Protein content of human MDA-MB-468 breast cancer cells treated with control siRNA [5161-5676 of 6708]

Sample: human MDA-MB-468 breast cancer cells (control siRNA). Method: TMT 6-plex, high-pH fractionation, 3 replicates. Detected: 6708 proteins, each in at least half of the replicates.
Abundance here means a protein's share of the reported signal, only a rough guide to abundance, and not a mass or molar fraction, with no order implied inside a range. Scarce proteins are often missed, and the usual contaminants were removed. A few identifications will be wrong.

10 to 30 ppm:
Gene	Protein name
AARSD1	Alanyl-tRNA editing protein Aarsd1
ABCB10	ATP-binding cassette sub-family B member 10, mitochondrial
ABL1	Tyrosine-protein kinase ABL1
ACOT11	Acyl-coenzyme A thioesterase 11
ACOT4	Peroxisomal succinyl-coenzyme A thioesterase
ACTR5	Actin-related protein 5
ACTR8	Actin-related protein 8
ADGRL2	Adhesion G protein-coupled receptor L2
ADPGK	ADP-dependent glucokinase
AFF4	AF4/FMR2 family member 4
AGA	N(4)-(beta-N-acetylglucosaminyl)-L-asparaginase
AGPAT2	1-acyl-sn-glycerol-3-phosphate acyltransferase beta
AGTRAP	Type-1 angiotensin II receptor-associated protein
AIDA	Axin interactor, dorsalization-associated protein
AJUBA	LIM domain-containing protein ajuba
AK6	Adenylate kinase isoenzyme 6
AKAP10	A-kinase anchor protein 10, mitochondrial
ALG6	Dolichyl pyrophosphate Man9GlcNAc2 alpha-1,3-glucosyltransferase
ALKBH2	DNA oxidative demethylase ALKBH2
ALKBH3	Alpha-ketoglutarate-dependent dioxygenase alkB homolog 3
ALPG	Alkaline phosphatase, germ cell type
AMDHD2	N-acetylglucosamine-6-phosphate deacetylase
AMOTL2	Angiomotin-like protein 2
ANO10	Anoctamin-10
AP5Z1	AP-5 complex subunit zeta-1
ARFRP1	ADP-ribosylation factor-related protein 1
ARHGAP32	Rho GTPase-activating protein 32
ARHGAP39	Rho GTPase-activating protein 39
ARHGEF6	Rho guanine nucleotide exchange factor 6
ASNSD1	Asparagine synthetase domain-containing protein 1
ATE1	Arginyl-tRNA--protein transferase 1
ATG2A	Autophagy-related protein 2 homolog A
ATP11A	Probable phospholipid-transporting ATPase IH
ATP7B	Copper-transporting ATPase 2
BCL2L12	Bcl-2-like protein 12
BIVM-ERCC5	Protein BIVM-ERCC5
BLOC1S1	Biogenesis of lysosome-related organelles complex 1 subunit 1
BLOC1S6	Biogenesis of lysosome-related organelles complex 1 subunit 6
BOD1	Biorientation of chromosomes in cell division protein 1
BRD1	Bromodomain-containing protein 1
BRD9	Bromodomain-containing protein 9
BRWD1	Bromodomain and WD repeat-containing protein 1
BTBD2	BTB/POZ domain-containing protein 2
C12orf45	NOP protein chaperone 1
C1orf122	Uncharacterized protein C1orf122
C1orf50	Uncharacterized protein C1orf50
C2CD5	C2 domain-containing protein 5
C5orf22	UPF0489 protein C5orf22
C5orf24	UPF0461 protein C5orf24
CAAP1	Caspase activity and apoptosis inhibitor 1
CACFD1	Calcium channel flower homolog
CACTIN	Splicing factor Cactin
CAMSAP1	Calmodulin-regulated spectrin-associated protein 1
CARD9	Caspase recruitment domain-containing protein 9
CASP1	Caspase-1
CASP2	Caspase-2
CCBL1	Cysteine conjugate-beta lyase cytoplasmic (Glutamine transaminase K, kyneurenine aminotransferase), isoform CRA_b
CCDC120	Coiled-coil domain-containing protein 120
CCDC167	Coiled-coil domain-containing protein 167
CCDC50	Coiled-coil domain-containing protein 50
CCHCR1	Coiled-coil alpha-helical rod protein 1
CCNL1	Cyclin-L1
CD22	B-cell receptor CD22
CDC123	Translation initiation factor eIF2 assembly protein
CDC37L1	Hsp90 co-chaperone Cdc37-like 1
CDK11A	Cyclin-dependent kinase 11A
CDK6	Cyclin-dependent kinase 6
CDK8	Cyclin-dependent kinase 8
CHAF1B	Chromatin assembly factor 1 subunit B
CHCHD4	Mitochondrial intermembrane space import and assembly protein 40
CHDH	Choline dehydrogenase, mitochondrial
CHST14	Carbohydrate sulfotransferase 14
CIZ1	Cip1-interacting zinc finger protein
CLDN1	Claudin-1
CLDND1	Claudin domain-containing protein 1
CLK3	Dual specificity protein kinase CLK3
CLP1	Polyribonucleotide 5'-hydroxyl-kinase Clp1
CLSPN	Claspin
CLU	Clusterin
CNOT6	CCR4-NOT transcription complex subunit 6
CNPY4	Protein canopy homolog 4
COBLL1	Cordon-bleu protein-like 1
COQ5	2-methoxy-6-polyprenyl-1,4-benzoquinol methylase, mitochondrial
CREB1	Cyclic AMP-responsive element-binding protein 1
CRELD2	Protein disulfide isomerase CRELD2
CRIPT	Cysteine-rich PDZ-binding protein
CROCC2	Ciliary rootlet coiled-coil protein 2
CSNK1E	Casein kinase I isoform epsilon
CTSH	Pro-cathepsin H
CTU1	Cytoplasmic tRNA 2-thiolation protein 1
CUEDC2	CUE domain-containing protein 2
CWC25	Pre-mRNA-splicing factor CWC25 homolog
CWF19L2	CWF19-like protein 2
CXXC1	CXXC-type zinc finger protein 1
CYRIA	CYFIP-related Rac1 interactor A
DENND3	DENN domain-containing protein 3
DGLUCY	D-glutamate cyclase, mitochondrial
DHRS4	Dehydrogenase/reductase SDR family member 4
DHX34	Probable ATP-dependent RNA helicase DHX34
DHX35	Probable ATP-dependent RNA helicase DHX35
DNA2	DNA replication ATP-dependent helicase/nuclease DNA2
DNAJB4	DnaJ homolog subfamily B member 4
DNAJC15	DnaJ homolog subfamily C member 15
DPH6	Diphthine--ammonia ligase
DTNBP1	Dysbindin
DXO	Decapping and exoribonuclease protein
E2F3	Transcription factor E2F3
EIF5A2	Eukaryotic translation initiation factor 5A-2
ENPP4	Bis(5'-adenosyl)-triphosphatase ENPP4
EOGT	EGF domain-specific O-linked N-acetylglucosamine transferase
ERGIC2	Endoplasmic reticulum-Golgi intermediate compartment protein 2
ESRP2	Epithelial splicing regulatory protein 2
ESS2	Splicing factor ESS-2 homolog
ETV6	Transcription factor ETV6
EVI5L	EVI5-like protein
EYA3	Protein phosphatase EYA3
FAM111A	Serine protease FAM111A
FAM120B	Constitutive coactivator of peroxisome proliferator-activated receptor gamma
FAM120C	Constitutive coactivator of PPAR-gamma-like protein 2
FAM13A	Protein FAM13A
FAM221A	Protein FAM221A
FAM241A	Uncharacterized protein FAM241A
FAM76A	Protein FAM76A
FAM76B	Protein FAM76B
FAM98C	Protein FAM98C
FASTKD3	FAST kinase domain-containing protein 3, mitochondrial
FBXL19	F-box/LRR-repeat protein 19
FBXO30	F-box only protein 30
FBXO9	F-box only protein 9
FBXW9	F-box/WD repeat-containing protein 9
FCSK	L-fucose kinase
FGF2	Fibroblast growth factor 2
FGFBP1	Fibroblast growth factor-binding protein 1
FGFR1OP2	FGFR1 oncogene partner 2
FHIP1A	FHF complex subunit HOOK-interacting protein 1A
FHIT	Bis(5'-adenosyl)-triphosphatase
FIRRM	FIGNL1-interacting regulator of recombination and mitosis
FITM2	Acyl-coenzyme A diphosphatase FITM2
FMNL3	Formin-like protein 3
FOXI1	Forkhead box protein I1
FRA10AC1	Protein FRA10AC1
FXN	Frataxin, mitochondrial
FYCO1	FYVE and coiled-coil domain-containing protein 1
GATD1	Glutamine amidotransferase-like class 1 domain-containing protein 1
GEMIN8	Gem-associated protein 8
GFOD1	Glucose-fructose oxidoreductase domain-containing protein 1
GID4	Glucose-induced degradation protein 4 homolog
GK	Glycerol kinase
GLIPR2	Golgi-associated plant pathogenesis-related protein 1
GNB1L	Guanine nucleotide-binding protein subunit beta-like protein 1
GOLGA1	Golgin subfamily A member 1
GPATCH11	G patch domain-containing protein 11
GPRC5A	Retinoic acid-induced protein 3
GTF2H2	General transcription factor IIH subunit 2
GTPBP8	GTP-binding protein 8
HEATR6	HEAT repeat-containing protein 6
HELZ	Probable helicase with zinc finger domain
HLA-F	HLA class I histocompatibility antigen, alpha chain F
HMGXB4	HMG domain-containing protein 4
HOMER1	Homer protein homolog 1
HPDL	4-hydroxyphenylpyruvate dioxygenase-like protein
HPS6	BLOC-2 complex member HPS6
HSD17B7	3-keto-steroid reductase/17-beta-hydroxysteroid dehydrogenase 7
HYCC2	Hyccin 2
IFT56	Intraflagellar transport protein 56
IGSF8	Immunoglobulin superfamily member 8
ILRUN	Protein ILRUN
INIP	SOSS complex subunit C
INO80	Chromatin-remodeling ATPase INO80
INPP1	Inositol polyphosphate 1-phosphatase
ISCA1	Iron-sulfur cluster assembly 1 homolog, mitochondrial
ITCH	E3 ubiquitin-protein ligase Itchy homolog
ITM2C	Integral membrane protein 2C
ITPKC	Inositol-trisphosphate 3-kinase C
JTB	Protein JTB
KANK1	KN motif and ankyrin repeat domain-containing protein 1
KCMF1	E3 ubiquitin-protein ligase KCMF1
KCTD14	BTB/POZ domain-containing protein KCTD14
KCTD18	BTB/POZ domain-containing protein KCTD18
KDM2B	Lysine-specific demethylase 2B
KIAA1143	Uncharacterized protein KIAA1143
KLF16	Krueppel-like factor 16
KLRG2	Killer cell lectin-like receptor subfamily G member 2
KTI12	Protein KTI12 homolog
LAMA4	Laminin subunit alpha-4
LAMC1	Laminin subunit gamma-1
LDHD	Probable D-lactate dehydrogenase, mitochondrial
LETMD1	LETM1 domain-containing protein 1
LGALS9	Galectin-9
LGMN	Legumain
LIN37	Protein lin-37 homolog
LLGL1	Lethal(2) giant larvae protein homolog 1
LMF2	Lipase maturation factor 2
LYZ	Lysozyme C
MAGEA3	Melanoma-associated antigen 3
MAP3K4	Mitogen-activated protein kinase kinase kinase 4
MAP7D3	MAP7 domain-containing protein 3
MARF1	Meiosis regulator and mRNA stability factor 1
MAU2	MAU2 chromatid cohesion factor homolog
MBD4	Methyl-CpG-binding domain protein 4
MBP	Myelin basic protein
MCEE	Methylmalonyl-CoA epimerase, mitochondrial
MCF2L	Guanine nucleotide exchange factor DBS
MDK	Midkine
MEA1	Male-enhanced antigen 1
MED15	Mediator of RNA polymerase II transcription subunit 15
MED19	Mediator of RNA polymerase II transcription subunit 19
MED21	Mediator of RNA polymerase II transcription subunit 21
MED22	Mediator of RNA polymerase II transcription subunit 22
MED30	Mediator of RNA polymerase II transcription subunit 30
METTL1	tRNA (guanine-N(7)-)-methyltransferase
METTL2B	tRNA N(3)-cytidine methyltransferase METTL2B
MID1	E3 ubiquitin-protein ligase Midline-1
MINDY3	Ubiquitin carboxyl-terminal hydrolase MINDY-3
MITD1	MIT domain-containing protein 1
MMP14	Matrix metalloproteinase-14
MND1	Meiotic nuclear division protein 1 homolog
MOB3A	MOB kinase activator 3A
MOCS3	Adenylyltransferase and sulfurtransferase MOCS3
MPP7	MAGUK p55 subfamily member 7
MRGBP	MRG/MORF4L-binding protein
MRM1	rRNA methyltransferase 1, mitochondrial
MSL1	Male-specific lethal 1 homolog
MST1R	Macrophage-stimulating protein receptor
MT1G	Metallothionein-1G
MTARC1	Mitochondrial amidoxime-reducing component 1
MTFR1	Mitochondrial fission regulator 1
MTR	Methionine synthase
MUTYH	A/G-specific adenine DNA glycosylase
MVK	Mevalonate kinase
MYADM	Myeloid-associated differentiation marker
MYH3	Myosin-3
MYH6	Myosin-6
MYO5C	Unconventional myosin-Vc
MZT2B	Mitotic-spindle organizing protein 2B
NAA20	N-alpha-acetyltransferase 20
NAB1	NGFI-A-binding protein 1
NABP2	SOSS complex subunit B1
NANP	N-acylneuraminate-9-phosphatase
NBEAL1	Neurobeachin-like protein 1
NCOA2	Nuclear receptor coactivator 2
NCOA3	Nuclear receptor coactivator 3
NDUFB7	NADH dehydrogenase [ubiquinone] 1 beta subcomplex subunit 7
NECAP1	Adaptin ear-binding coat-associated protein 1
NEDD1	Protein NEDD1
NEPRO	Nucleolus and neural progenitor protein
NEURL3	E3 ubiquitin-protein ligase NEURL3
NFIA	Nuclear factor 1 A-type
NFXL1	NF-X1-type zinc finger protein NFXL1
NOP10	H/ACA ribonucleoprotein complex subunit 3
NOS1AP	Carboxyl-terminal PDZ ligand of neuronal nitric oxide synthase protein
NPC1	NPC intracellular cholesterol transporter 1
NUBPL	Iron-sulfur cluster transfer protein NUBPL
NUDT16	U8 snoRNA-decapping enzyme
ORMDL1	ORM1-like protein 1
OSBPL10	Oxysterol-binding protein-related protein 10
OSBPL5	Oxysterol-binding protein-related protein 5
PAPOLG	Poly(A) polymerase gamma
PARG	Poly(ADP-ribose) glycohydrolase
PCDH1	Protocadherin-1
PCLO	Protein piccolo
PCYT1A	Choline-phosphate cytidylyltransferase A
PDE4DIP	Myomegalin
PDF	Peptide deformylase, mitochondrial
PDPK1	3-phosphoinositide-dependent protein kinase 1
PDZK1IP1	PDZK1-interacting protein 1
PGPEP1	Pyroglutamyl-peptidase 1
PGS1	CDP-diacylglycerol--glycerol-3-phosphate 3-phosphatidyltransferase, mitochondrial
PHAF1	Phagosome assembly factor 1
PHLDB2	Pleckstrin homology-like domain family B member 2
PI4KB	Phosphatidylinositol 4-kinase beta
PINX1	PIN2/TERF1-interacting telomerase inhibitor 1
PIP4P1	Type 1 phosphatidylinositol 4,5-bisphosphate 4-phosphatase
PLA2G15	Lysosomal phospholipase A and acyltransferase
PLAUR	Urokinase plasminogen activator surface receptor
PLBD1	Phospholipase B-like 1
PLD2	Phospholipase D2
PLEKHG3	Pleckstrin homology domain-containing family G member 3
POLR2J2	DNA-directed RNA polymerase II subunit RPB11-b1
POLR3B	DNA-directed RNA polymerase III subunit RPC2
POM121	Nuclear envelope pore membrane protein POM 121
POMK	Protein O-mannose kinase
POMT1	Protein O-mannosyl-transferase 1
PPP1CC	Serine/threonine-protein phosphatase PP1-gamma catalytic subunit
PRDM2	PR domain zinc finger protein 2
PRMT3	Protein arginine N-methyltransferase 3
PRR12	Proline-rich protein 12
PTPN9	Tyrosine-protein phosphatase non-receptor type 9
PTPRJ	Receptor-type tyrosine-protein phosphatase eta
PTS	6-pyruvoyl tetrahydrobiopterin synthase
PTTG1	Securin
PWWP2A	PWWP domain-containing protein 2A
PYGL	Glycogen phosphorylase, liver form
QDPR	Dihydropteridine reductase
QPCTL	Glutaminyl-peptide cyclotransferase-like protein
RAB20	Ras-related protein Rab-20
RAB22A	Ras-related protein Rab-22A
RAB43	Ras-related protein Rab-43
RAD9A	Cell cycle checkpoint control protein RAD9A
RAF1	RAF proto-oncogene serine/threonine-protein kinase
RALGPS2	Ras-specific guanine nucleotide-releasing factor RalGPS2
RBCK1	RanBP-type and C3HC4-type zinc finger-containing protein 1
RBM15B	Putative RNA-binding protein 15B
RBM33	RNA-binding protein 33
RBMS2	RNA-binding motif, single-stranded-interacting protein 2
RBMX2	RNA-binding motif protein, X-linked 2
REEP3	Receptor expression-enhancing protein 3
RELL1	RELT-like protein 1
RFK	Riboflavin kinase
RFWD3	E3 ubiquitin-protein ligase RFWD3
RHBDF1	Inactive rhomboid protein 1
RIPK4	Receptor-interacting serine/threonine-protein kinase 4
RLF	Zinc finger protein Rlf
RNF113A	E3 ubiquitin-protein ligase RNF113A
RNF169	E3 ubiquitin-protein ligase RNF169
RNF2	E3 ubiquitin-protein ligase RING2
RPP25L	Ribonuclease P protein subunit p25-like protein
RPS19BP1	Active regulator of SIRT1
RPUSD4	Pseudouridylate synthase RPUSD4, mitochondrial
RRP8	Ribosomal RNA-processing protein 8
RSRC1	Serine/Arginine-related protein 53
SAMD12	Sterile alpha motif domain-containing protein 12
SAPCD2	Suppressor APC domain-containing protein 2
SCD5	Stearoyl-CoA desaturase 5
SDF2L1	Stromal cell-derived factor 2-like protein 1
SENP6	Sentrin-specific protease 6
SFT2D2	Vesicle transport protein SFT2B
SFXN3	Sideroflexin-3
SHKBP1	SH3KBP1-binding protein 1
SLBP	Histone RNA hairpin-binding protein
SLC1A6	Excitatory amino acid transporter 4
SLC25A17	Peroxisomal membrane protein PMP34
SLC25A25	Mitochondrial adenyl nucleotide antiporter SLC25A25
SLC25A26	Mitochondrial S-adenosylmethionine carrier protein
SLC25A29	Mitochondrial basic amino acids transporter
SLC25A40	Mitochondrial glutathione transporter SLC25A40
SLC30A7	Zinc transporter 7
SLC38A2	Sodium-coupled neutral amino acid symporter 2
SLC67A1	Solute carrier family 67 member A1
SLFN13	Schlafen family member 13
SMARCA1	SWI/SNF-related matrix-associated actin-dependent regulator of chromatin subfamily A member 1
SMC5	Structural maintenance of chromosomes protein 5
SMG6	Telomerase-binding protein EST1A
SMN1	Survival motor neuron protein
SMYD3	Histone-lysine N-methyltransferase SMYD3
SNX14	Sorting nexin-14
SNX30	Sorting nexin-30
SNX7	Sorting nexin-7
SORBS2	Sorbin and SH3 domain-containing protein 2
SOX13	Transcription factor SOX-13
SP1	Transcription factor Sp1
SP4	Transcription factor Sp4
SPIRE1	Protein spire homolog 1
SRXN1	Sulfiredoxin-1
ST14	Suppressor of tumorigenicity 14 protein
ST6GAL1	Beta-galactoside alpha-2,6-sialyltransferase 1
ST7	Suppressor of tumorigenicity 7 protein
STAT5B	Signal transducer and activator of transcription 5B
STYX	Serine/threonine/tyrosine-interacting protein
SULT1E1	Sulfotransferase 1E1
SUPT4H1	Transcription elongation factor SPT4
SURF1	Surfeit locus protein 1
SURF2	Surfeit locus protein 2
SYNGR1	Synaptogyrin-1
SYT7	Synaptotagmin-7
TAF6L	TAF6-like RNA polymerase II p300/CBP-associated factor-associated factor 65 kDa subunit 6L
TAF7	Transcription initiation factor TFIID subunit 7
TAGLN3	Transgelin-3
TASOR2	Protein TASOR 2
TBC1D22A	TBC1 domain family member 22A
TBC1D24	TBC1 domain family member 24
TBCEL	Tubulin-specific chaperone cofactor E-like protein
TCEA3	Transcription elongation factor A protein 3
TDP1	Tyrosyl-DNA phosphodiesterase 1
TEAD1	Transcriptional enhancer factor TEF-1
TENT2	Poly(A) RNA polymerase GLD2
TERF2	Telomeric repeat-binding factor 2
TGS1	Trimethylguanosine synthase
TIMELESS	Protein timeless homolog
TLE3	Transducin-like enhancer protein 3
TMBIM1	Protein lifeguard 3
TMCO3	Transmembrane and coiled-coil domain-containing protein 3
TMEM104	Transmembrane protein 104
TMEM14C	Transmembrane protein 14C
TMEM201	Transmembrane protein 201
TMEM259	Membralin
TMEM41A	Transmembrane protein 41A
TMOD2	Tropomodulin-2
TMSB10	Thymosin beta-10
TMUB2	Transmembrane and ubiquitin-like domain-containing protein 2
TNK1	Non-receptor tyrosine-protein kinase TNK1
TNRC6B	Trinucleotide repeat-containing gene 6B protein
TOLLIP	Toll-interacting protein
TOR1B	Torsin-1B
TP53BP2	Apoptosis-stimulating of p53 protein 2
TP53I3	Quinone oxidoreductase PIG3
TRMT1L	tRNA (guanine(27)-N(2))-dimethyltransferase
TRMT61B	tRNA (adenine(58)-N(1))-methyltransferase, mitochondrial
TRMU	Mitochondrial tRNA-specific 2-thiouridylase 1
TSC1	Hamartin
TSEN54	tRNA-splicing endonuclease subunit Sen54
TSPAN14	Tetraspanin-14
TSSC4	U5 small nuclear ribonucleoprotein TSSC4
TTC13	Tetratricopeptide repeat protein 13
TTC27	Tetratricopeptide repeat protein 27
TTF1	Transcription termination factor 1
TTL	Tubulin--tyrosine ligase
TUSC3	Dolichyl-diphosphooligosaccharide--protein glycosyltransferase subunit TUSC3
TXN2	Thioredoxin, mitochondrial
TXNDC16	Thioredoxin domain-containing protein 16
TYSND1	Peroxisomal leader peptide-processing protease
UAP1L1	UDP-N-acetylhexosamine pyrophosphorylase-like protein 1
UBP1	Upstream-binding protein 1
UBR7	Putative E3 ubiquitin-protein ligase UBR7
UGCG	Ceramide glucosyltransferase
ULBP2	UL16-binding protein 2
UNC119	Protein unc-119 homolog A
UNC119B	Protein unc-119 homolog B
URGCP	Up-regulator of cell proliferation
USP11	Ubiquitin carboxyl-terminal hydrolase 11
USP18	Ubl carboxyl-terminal hydrolase 18
USP32	Ubiquitin carboxyl-terminal hydrolase 32
USP33	Ubiquitin carboxyl-terminal hydrolase 33
UVRAG	UV radiation resistance-associated gene protein
VAMP3	Vesicle-associated membrane protein 3
VGLL1	Transcription cofactor vestigial-like protein 1
VMA22	Vacuolar ATPase assembly protein VMA22
VPS37C	Vacuolar protein sorting-associated protein 37C
VTI1B	Vesicle transport through interaction with t-SNAREs homolog 1B
WASHC3	WASH complex subunit 3
WDFY3	WD repeat and FYVE domain-containing protein 3
WDR59	GATOR2 complex protein WDR59
WDR7	WD repeat-containing protein 7
WDR76	WD repeat-containing protein 76
WDTC1	WD and tetratricopeptide repeats protein 1
XPO6	Exportin-6
YIPF1	Protein YIPF1
ZC3H13	Zinc finger CCCH domain-containing protein 13
ZC3H8	Zinc finger CCCH domain-containing protein 8
ZFC3H1	Zinc finger C3H1 domain-containing protein
ZMIZ2	Zinc finger MIZ domain-containing protein 2
ZNF223	Zinc finger protein 223
ZNF330	Zinc finger protein 330
ZNF512	Zinc finger protein 512
ZNF512B	Zinc finger protein 512B
ZNF787	Zinc finger protein 787
ZNF806	Zinc finger protein 806
ZNHIT6	Box C/D snoRNA protein 1

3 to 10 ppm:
Symbol	Name
ACAD10	Acyl-CoA dehydrogenase family member 10
ALG10	Dol-P-Glc:Glc(2)Man(9)GlcNAc(2)-PP-Dol alpha-1,2-glucosyltransferase
ANAPC4	Anaphase-promoting complex subunit 4
ANGEL2	Protein angel homolog 2
ATAD2B	ATPase family AAA domain-containing protein 2B
ATXN1	Ataxin-1
B4GALT5	Beta-1,4-galactosyltransferase 5
BET1	BET1 homolog
C19orf25	UPF0449 protein C19orf25
C2orf49	Ashwin
CDC7	Cell division cycle 7-related protein kinase
CDH3	Cadherin-3
CENPH	Centromere protein H
CHMP6	Charged multivesicular body protein 6
CIAO3	Cytosolic iron-sulfur assembly component 3
CLK4	Dual specificity protein kinase CLK4
CTIF	CBP80/20-dependent translation initiation factor
CTNND2	Catenin delta-2
DCAF11	DDB1- and CUL4-associated factor 11
DNAJC6	Auxilin
EDEM3	ER degradation-enhancing alpha-mannosidase-like protein 3
ELF2	ETS-related transcription factor Elf-2
FAM50B	Protein FAM50B
GALNT6	Polypeptide N-acetylgalactosaminyltransferase 6
HAUS2	HAUS augmin-like complex subunit 2
HDAC3	Histone deacetylase 3
HOXC12	Homeobox protein Hox-C12
HPSE	Heparanase
ICMT	Protein-S-isoprenylcysteine O-methyltransferase
IQCB1	IQ calmodulin-binding motif-containing protein 1
KCT2	Keratinocyte-associated transmembrane protein 2
KLK6	Kallikrein-6
LDLR	Low-density lipoprotein receptor
LGALSL	Galectin-related protein
LSM1	U6 snRNA-associated Sm-like protein LSm1
MAPK7	Mitogen-activated protein kinase 7
ME3	NADP-dependent malic enzyme, mitochondrial
NPAT	Protein NPAT
OGFOD2	2-oxoglutarate and iron-dependent oxygenase domain-containing protein 2
PHKA2	Phosphorylase b kinase regulatory subunit alpha, liver isoform
PLEKHA4	Pleckstrin homology domain-containing family A member 4
PPP2R3A	Serine/threonine-protein phosphatase 2A regulatory subunit B'' subunit alpha
PRKAB2	5'-AMP-activated protein kinase subunit beta-2
PRKAR1B	cAMP-dependent protein kinase type I-beta regulatory subunit
PTER	N-acetyltaurine hydrolase
R3HDM1	R3H domain-containing protein 1
RANGRF	Ran guanine nucleotide release factor
RBSN	Rabenosyn-5
RECQL4	ATP-dependent DNA helicase Q4
RNASET2	Ribonuclease T2
RNF223	RING finger protein 223
SCRN3	Secernin-3
SETD2	Histone-lysine N-methyltransferase SETD2
SKA1	SKA complex subunit 1
SKP2	S-phase kinase-associated protein 2
SLC7A6OS	Probable RNA polymerase II nuclear localization protein SLC7A6OS
SLC9A6	Sodium/hydrogen exchanger 6
SNX17	Sorting nexin-17
SQLE	Squalene monooxygenase
SREBF1	Sterol regulatory element-binding protein 1
TDRD3	Tudor domain-containing protein 3
TMEM131	Transmembrane protein 131
TRAPPC2	Trafficking protein particle complex subunit 2
TUBGCP6	Gamma-tubulin complex component 6
UBN2	Ubinuclein-2
UHRF2	E3 ubiquitin-protein ligase UHRF2
ZCCHC17	Nucleolar protein of 40 kDa
ZNHIT3	Zinc finger HIT domain-containing protein 3